== RAN binding protein 2 (RANBP2) in Felis catus ==

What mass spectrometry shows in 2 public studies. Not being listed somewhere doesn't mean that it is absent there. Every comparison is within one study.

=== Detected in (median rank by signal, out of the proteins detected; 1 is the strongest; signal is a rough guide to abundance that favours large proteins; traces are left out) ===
* renal cortex — no. 1100 of 2600 (1 study)
* renal medulla — no. 1400 of 2400 (1 study)
* oocytes — no. 1800 of 3200 (1 study)